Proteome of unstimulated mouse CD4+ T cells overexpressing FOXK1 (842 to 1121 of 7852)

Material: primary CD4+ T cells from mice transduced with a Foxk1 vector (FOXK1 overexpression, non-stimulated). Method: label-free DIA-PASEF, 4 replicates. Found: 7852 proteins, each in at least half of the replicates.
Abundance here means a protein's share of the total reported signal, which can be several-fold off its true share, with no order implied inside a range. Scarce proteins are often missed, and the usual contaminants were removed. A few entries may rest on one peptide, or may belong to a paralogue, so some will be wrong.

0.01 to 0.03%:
gene	protein_id	protein_name
2210010C04Rik	Q9CPN9	RIKEN cDNA 2210010C04 gene
Aacs	Q9D2R0	Acetoacetyl-CoA synthetase
Abce1	P61222	ATP-binding cassette sub-family E member 1
Acaa2	Q8BWT1	3-ketoacyl-CoA thiolase, mitochondrial
Acly	Q3V117	ATP-citrate synthase
Actl6a	Q9Z2N8	Actin-like protein 6A
Actn1	Q7TPR4	Alpha-actinin-1
Add1	Q9QYC0	Alpha-adducin
Adh5	P28474	Alcohol dehydrogenase class-3
Adnp	Q9Z103	Activity-dependent neuroprotector homeobox protein
Adss2	P46664	Adenylosuccinate synthetase isozyme 2
Aip	O08915	AH receptor-interacting protein
Aldh18a1	Q9Z110	Delta-1-pyrroline-5-carboxylate synthase
Aldh2	P47738	Aldehyde dehydrogenase, mitochondrial
Anxa11	P97384	Annexin A11
Arcn1	Q5XJY5	Coatomer subunit delta
Arf4	P61750	ADP-ribosylation factor 4
Arglu1	Q3UL36	Arginine and glutamate-rich protein 1
Arhgap1	Q5FWK3	Rho GTPase-activating protein 1
Arhgap45	G3X9Q3	Rho GTPase activating protein 45
Arl8b	Q9CQW2	ADP-ribosylation factor-like protein 8B
Asl	Q91YI0	Argininosuccinate lyase
Atox1	O08997	Copper transport protein ATOX1
Atp1b3	P97370	Sodium/potassium-transporting ATPase subunit beta-3
Atp2a2	O55143	Sarcoplasmic/endoplasmic reticulum calcium ATPase 2
Atp2a3	B1ATS5	Calcium-transporting ATPase
Atp5f1e	P56382	ATP synthase F(1) complex subunit epsilon, mitochondrial
Atp5mg	Q9CPQ8	ATP synthase F(0) complex subunit g, mitochondrial
Atp6v1a	P50516	V-type proton ATPase catalytic subunit A
B4galnt1	Q09200	Beta-1,4 N-acetylgalactosaminyltransferase 1
Bax	Q07813	Apoptosis regulator BAX
Bclaf1	Q8K019	Bcl-2-associated transcription factor 1
Birc6	O88738	Dual E2 ubiquitin-conjugating enzyme/E3 ubiquitin-protein ligase BIRC6
Blvra	Q9CY64	Biliverdin reductase A
Btf3	Q64152	Transcription factor BTF3
Cab39	Q06138	Calcium-binding protein 39
Capns1	O88456	Calpain small subunit 1
Cast	P51125	Calpastatin
Cbr1	P48758	Carbonyl reductase [NADPH] 1
Cbx1	P83917	Chromobox protein homolog 1
Cd28	P31041	T-cell-specific surface glycoprotein CD28
Cd4	P06332	T-cell surface glycoprotein CD4
Cd48	P18181	CD48 antigen
Cd6	Q61003	T-cell differentiation antigen CD6
Cd82	P40237	CD82 antigen
Cdc37	Q61081	Hsp90 co-chaperone Cdc37
Cdc73	Q8JZM7	Parafibromin
Cfdp1	O88271	Craniofacial development protein 1
Chchd3	Q9CRB9	MICOS complex subunit Mic19
Chordc1	Q9D1P4	Cysteine and histidine-rich domain-containing protein 1
Cnot8	Q9D8X5	CCR4-NOT transcription complex subunit 8
Cnpy2	Q9QXT0	Protein canopy homolog 2
Copa	Q8CIE6	Coatomer subunit alpha
Copb1	Q9JIF7	Coatomer subunit beta
Copg1	Q9QZE5	Coatomer subunit gamma-1
Coro1c	Q9WUM4	Coronin-1C
Cox5b	P19536	Cytochrome c oxidase subunit 5B, mitochondrial
Cpne3	Q8BT60	Copine-3
Creb1	Q01147	Cyclic AMP-responsive element-binding protein 1
Cstf1	Q99LC2	Cleavage stimulation factor subunit 1
Cstf2	Q8BIQ5	Cleavage stimulation factor subunit 2
Ctps1	P70698	CTP synthase 1
Ctsd	P18242	Cathepsin D
Cyb5b	Q9CQX2	Cytochrome b5 type B
Cyc1	Q9D0M3	Cytochrome c1, heme protein, mitochondrial
Cyfip2	Q5SQX6	Cytoplasmic FMR1-interacting protein 2
Cyp51a1	Q8K0C4	Lanosterol 14-alpha demethylase
Dcps	Q9DAR7	m7GpppX diphosphatase
Ddx1	Q91VR5	ATP-dependent RNA helicase DDX1
Ddx19a	Q61655	ATP-dependent RNA helicase DDX19A
Ddx6	P54823	Probable ATP-dependent RNA helicase DDX6
Dlst	Q9D2G2	Dihydrolipoyllysine-residue succinyltransferase component of 2-oxoglutarate dehydrogenase complex, mitochondrial
Dnajb11	Q99KV1	DnaJ homolog subfamily B member 11
Dnajc2	P54103	DnaJ homolog subfamily C member 2
Dnm2	P39054	Dynamin-2
Dpp3	Q99KK7	Dipeptidyl peptidase 3
Dync1h1	Q9JHU4	Cytoplasmic dynein 1 heavy chain 1
Ebp	P70245	3-beta-hydroxysteroid-Delta(8),Delta(7)-isomerase
Edf1	Q9JMG1	Endothelial differentiation-related factor 1
Eef1e1	Q9D1M4	Eukaryotic translation elongation factor 1 epsilon-1
Efhd2	Q8C845	EF hand domain containing 2
Egln1	Q91YE3	Egl nine homolog 1
Eif1	P48024	Eukaryotic translation initiation factor 1
Eif2a	Q8BJW6	Eukaryotic translation initiation factor 2A
Eif4b	Q8BGD9	Eukaryotic translation initiation factor 4B
Eno3	P21550	Beta-enolase
Erap1	Q9EQH2	Endoplasmic reticulum aminopeptidase 1
Ero1a	Q8R180	ERO1-like protein alpha
Farsa	E9PWY9	Phenylalanine--tRNA ligase alpha subunit
Fkbp5	Q64378	Peptidyl-prolyl cis-trans isomerase FKBP5
Flna	Q8BTM8	Filamin-A
Fn1	P11276	Fibronectin
Frg1	P97376	Protein FRG1
Ftl1	Q9CPX4	Ferritin
Fyb1	O35601	FYN-binding protein 1
G6pdx	Q00612	Glucose-6-phosphate 1-dehydrogenase X
Gbp2	Q9Z0E6	Guanylate-binding protein 2
Gimap7	Q8R379	GTPase, IMAP family member 7
Glod4	Q9CPV4	Glyoxalase domain-containing protein 4
Gm2a	Q60648	Ganglioside GM2 activator
Gmps	Q3THK7	GMP synthase [glutamine-hydrolyzing]
Gnb2	P62880	Guanine nucleotide-binding protein G(I)/G(S)/G(T) subunit beta-2
Gnpda1	O88958	Glucosamine-6-phosphate deaminase 1
Grap2	O89100	GRB2-related adaptor protein 2
Grhpr	Q91Z53	Glyoxylate reductase/hydroxypyruvate reductase
Gtpbp4	Q99ME9	GTP-binding protein 4
H3-3a	P84244	Histone H3.3
Hadha	Q8BMS1	Trifunctional enzyme subunit alpha, mitochondrial
Hat1	Q8BY71	Histone acetyltransferase type B catalytic subunit
Hcfc1	Q61191	Host cell factor 1
Hdgf	P51859	Hepatoma-derived growth factor
Hk2	O08528	Hexokinase-2
Hmga1	P17095	High mobility group protein HMG-I/HMG-Y
Hmgb3	O54879	High mobility group protein B3
Hnrnpll	Q921F4	Heterogeneous nuclear ribonucleoprotein L-like
Hpcal1	P62748	Hippocalcin-like protein 1
Hsd17b10	Q99N15	17beta-hydroxysteroid dehydrogenase type 10/short chain L-3-hydroxyacyl-CoA dehydrogenase
Hsd17b12	O70503	Very-long-chain 3-oxoacyl-CoA reductase
Hsph1	Q61699	Heat shock protein 105 kDa
Htatip2	Q9Z2G9	Protein HTATIP2
Hyou1	Q9JKR6	Hypoxia up-regulated protein 1
Idh3b	Q91VA7	Isocitrate dehydrogenase
Idh3g	P70404	Isocitrate dehydrogenase [NAD] subunit gamma 1, mitochondrial
Idi1	P58044	Isopentenyl-diphosphate Delta-isomerase 1
Ifi47	Q61635	GTP-binding protein
Kbtbd11	Q8BNW9	Kelch repeat and BTB domain-containing protein 11
Kcnab2	P62482	Voltage-gated potassium channel subunit beta-2
Kpna3	O35344	Importin subunit alpha-4
Kpna4	O35343	Importin subunit alpha-3
Lars1	Q8BMJ2	Leucine--tRNA ligase, cytoplasmic
Ldhb	P16125	L-lactate dehydrogenase B chain
Lman2	Q9DBH5	Vesicular integral-membrane protein VIP36
Lnpep	Q8C129	Leucyl-cystinyl aminopeptidase
Lonp1	Q8CGK3	Lon protease homolog, mitochondrial
Lrch4	Q921G6	Leucine-rich repeat and calponin homology domain-containing protein 4
Lsm12	Q9D0R8	Protein LSM12
Lypla2	Q9WTL7	Acyl-protein thioesterase 2
Map2k1	P31938	Dual specificity mitogen-activated protein kinase kinase 1
Map2k2	Q63932	Dual specificity mitogen-activated protein kinase kinase 2
Mlec	Q6ZQI3	Malectin
Mrto4	Q9D0I8	mRNA turnover protein 4 homolog
Myl1	P05977	Myosin light chain 1/3, skeletal muscle isoform
Naa10	Q9QY36	N-alpha-acetyltransferase 10
Nampt	Q99KQ4	Nicotinamide phosphoribosyltransferase
Nans	Q99J77	N-acetylneuraminate-9-phosphate synthase
Ncapd2	A0A0R4J0H7	Condensin complex subunit 1
Ncapg	E9PWG6	Non-SMC condensin I complex, subunit G
Ncaph	Q8C156	Condensin complex subunit 2
Ndufs1	Q91VD9	NADH-ubiquinone oxidoreductase 75 kDa subunit, mitochondrial
Ndufv2	Q9D6J6	NADH dehydrogenase [ubiquinone] flavoprotein 2, mitochondrial
Nedd8	P29595	Ubiquitin-like protein NEDD8
Nfkb1	P25799	Nuclear factor NF-kappa-B p105 subunit
Nsf	P46460	Vesicle-fusing ATPase
Nsun2	Q1HFZ0	RNA cytosine C(5)-methyltransferase NSUN2
Nudt5	Q9JKX6	ADP-sugar pyrophosphatase
Nup210	Q9QY81	Nuclear pore membrane glycoprotein 210
Nup93	Q8BJ71	Nuclear pore complex protein Nup93
Oat	P29758	Ornithine aminotransferase, mitochondrial
Ogdh	Q60597	2-oxoglutarate dehydrogenase complex component E1
Ostf1	Q62422	Osteoclast-stimulating factor 1
Oxsr1	Q6P9R2	Serine/threonine-protein kinase OSR1
Pabpn1	Q8CCS6	Polyadenylate-binding protein 2
Pbdc1	Q9D0B6	Protein PBDC1
Pfdn2	O70591	Prefoldin subunit 2
Pfkl	P12382	ATP-dependent 6-phosphofructokinase, liver type
Pik3r1	P26450	Phosphatidylinositol 3-kinase regulatory subunit alpha
Pitpnb	P53811	Phosphatidylinositol transfer protein beta isoform
Pmpcb	Q9CXT8	Mitochondrial-processing peptidase subunit beta
Pnn	O35691	Pinin
Pold1	P52431	DNA polymerase delta catalytic subunit
Ppih	A2BGI8	Peptidyl-prolyl cis-trans isomerase
Ppm1g	Q61074	Protein phosphatase 1G
Ppp1cc	A0A0G2JFF1	Serine/threonine-protein phosphatase
Ppp2ca	P63330	Serine/threonine-protein phosphatase 2A catalytic subunit alpha isoform
Ppp2r2a	Q6P1F6	Serine/threonine-protein phosphatase 2A 55 kDa regulatory subunit B alpha isoform
Prep	Q9QUR6	Prolyl endopeptidase
Prkcq	Q02111	Protein kinase C theta type
Prps1l1	Q8C5R8	ribose-phosphate diphosphokinase
Psma2	P49722	Proteasome subunit alpha type-2
Psmd4	O35226	26S proteasome non-ATPase regulatory subunit 4
Pspc1	Q8R326	Paraspeckle component 1
Ptpa	P58389	Serine/threonine-protein phosphatase 2A activator
Puf60	Q3UEB3	Poly(U)-binding-splicing factor PUF60
Purb	O35295	Transcriptional regulator protein Pur-beta
Pycard	Q9EPB4	Apoptosis-associated speck-like protein containing a CARD
Pycr2	Q922Q4	Pyrroline-5-carboxylate reductase 2
Pygb	Q8CI94	Glycogen phosphorylase, brain form
Qdpr	Q8BVI4	Dihydropteridine reductase
Rab1a	P62821	Ras-related protein Rab-1A
Rab2a	P53994	Ras-related protein Rab-2A
Rae1	Q8C570	mRNA export factor
Ranbp3	A0A3B2WCL5	RAN binding protein 3
Rbm22	Q8BHS3	Pre-mRNA-splicing factor RBM22
Rbm25	B2RY56	RNA-binding protein 25
Rbmxl1	Q91VM5	RNA binding motif protein, X-linked-like-1
Rbx1	P62878	E3 ubiquitin-protein ligase RBX1
Rdx	A0A5F8MPB9	Radixin
Rer1	Q9CQU3	Protein RER1
Rnh1	Q91VI7	Ribonuclease inhibitor
Rpl22l1	Q9D7S7	Ribosomal protein eL22-like 1
Rps6ka1	F6Q8A4	non-specific serine/threonine protein kinase
Rrm2	P11157	Ribonucleoside-diphosphate reductase subunit M2
S100a13	P97352	Protein S100-A13
Safb	D3YXK2	Scaffold attachment factor B1
Sap18b	E9Q317	Histone deacetylase complex subunit SAP18
Sar1a	Q99JZ4	SAR1 gene homolog A (S. cerevisiae)
Sec22b	O08547	Vesicle-trafficking protein SEC22b
Selenoh	Q3UQA7	Selenoprotein H
Septin6	Q9R1T4	Septin-6
Sf3b4	Q8QZY9	Splicing factor 3B subunit 4
Sh2d1a	O88890	SH2 domain-containing protein 1A
Sh3bgrl	Q9JJU8	Adapter Sh3bgrl
Shmt1	P50431	Serine hydroxymethyltransferase, cytosolic
Slc25a11	Q9CR62	Mitochondrial 2-oxoglutarate/malate carrier protein
Slc2a1	P17809	Solute carrier family 2, facilitated glucose transporter member 1
Smc1a	Q9CU62	Structural maintenance of chromosomes protein 1A
Snw1	Q9CSN1	SNW domain-containing protein 1
Snx2	Q9CWK8	Sorting nexin-2
Son	H9KV00	Son DNA binding protein
Sp110	Q8BVK9	Sp110 nuclear body protein
Spcs3	Q6ZWQ7	Signal peptidase complex subunit 3
Sptbn1	Q62261	Spectrin beta chain, non-erythrocytic 1
Srp54	P14576	Signal recognition particle subunit SRP54
Srrm2	Q8BTI8	Serine/arginine repetitive matrix protein 2
Srsf4	Q542V3	Serine and arginine-rich splicing factor 4
Stat3	P42227	Signal transducer and activator of transcription 3
Stk24	Q99KH8	Serine/threonine-protein kinase 24
Stk26	Q99JT2	Serine/threonine-protein kinase 26
Stk39	Q9Z1W9	STE20/SPS1-related proline-alanine-rich protein kinase
Stk4	Q9JI11	Serine/threonine-protein kinase 4
Stoml2	Q99JB2	Stomatin-like protein 2, mitochondrial
Strap	Q9Z1Z2	Serine-threonine kinase receptor-associated protein
Sun2	Q8BJS4	SUN domain-containing protein 2
Tars1	Q9D0R2	Threonine--tRNA ligase 1, cytoplasmic
Tfg	Q9Z1A1	TFG protein
Tfrc	Q62351	Transferrin receptor protein 1
Tgtp2/Tgtp1	Q3T9E4	T-cell-specific guanine nucleotide triphosphate-binding protein 2
Thoc6	Q5U4D9	THO complex subunit 6 homolog
Thumpd1	Q99J36	THUMP domain-containing protein 1
Tial1	P70318	Nucleolysin TIAR
Timm50	Q9D880	Mitochondrial import inner membrane translocase subunit TIM50
Tmed2	Q9R0Q3	Transmembrane emp24 domain-containing protein 2
Tmed5	Q9CXE7	Transmembrane emp24 domain-containing protein 5
Tmed7	D3YZZ5	Transmembrane p24 trafficking protein 7
Tmem109	Q3UBX0	Voltage-gated monoatomic cation channel TMEM109
Tmod3	Q9JHJ0	Tropomodulin-3
Tmx1	Q8VBT0	Thioredoxin-related transmembrane protein 1
Tmx3	Q8BXZ1	Protein disulfide-isomerase TMX3
Tomm20	Q9DCC8	Mitochondrial import receptor subunit TOM20 homolog
Tomm34	Q9CYG7	Mitochondrial import receptor subunit TOM34
Tomm40	Q9QYA2	Mitochondrial import receptor subunit TOM40 homolog
Tpp2	Q64514	Tripeptidyl-peptidase 2
Tpr	F6ZDS4	Nucleoprotein TPR
Tra2a	Q6PFR5	Transformer-2 protein homolog alpha
Trir	Q9D735	Telomerase RNA component interacting RNase
Ttll12	Q3UDE2	Tubulin--tyrosine ligase-like protein 12
Twf2	Q9Z0P5	Twinfilin-2
Txndc17	Q9CQM5	Thioredoxin domain-containing protein 17
U2surp	Q6NV83	U2 snRNP-associated SURP motif-containing protein
Ubap2l	Q80X50	Ubiquitin-associated protein 2-like
Ube2k	P61087	Ubiquitin-conjugating enzyme E2 K
Ube2v1	Q9CZY3	Ubiquitin-conjugating enzyme E2 variant 1
Ubl5	Q9EPV8	Ubiquitin-like protein 5
Ubxn1	Q922Y1	UBX domain-containing protein 1
Ubxn2b	Q0KL01	UBX domain-containing protein 2B
Uchl3	Q9JKB1	Ubiquitin carboxyl-terminal hydrolase isozyme L3
Uchl5	Q9WUP7	Ubiquitin carboxyl-terminal hydrolase isozyme L5
Uqcrb	Q9D855	Cytochrome b-c1 complex subunit 7
Usp14	Q9JMA1	Ubiquitin carboxyl-terminal hydrolase 14
Usp9x	P70398	Ubiquitin carboxyl-terminal hydrolase 9X
Vapa	Q9WV55	Vesicle-associated membrane protein-associated protein A
Vav1	P27870	Proto-oncogene vav
Vps29	Q9QZ88	Vacuolar protein sorting-associated protein 29
Vps35	Q9EQH3	Vacuolar protein sorting-associated protein 35
Vrk1	Q80X41	Serine/threonine-protein kinase VRK1
Wars1	P32921	Tryptophan--tRNA ligase, cytoplasmic
Wipf1	Q8K1I7	WAS/WASL-interacting protein family member 1
Xrcc5	P27641	X-ray repair cross-complementing protein 5
Yars1	Q91WQ3	Tyrosine--tRNA ligase, cytoplasmic
Ythdf2	Q91YT7	YTH domain-containing family protein 2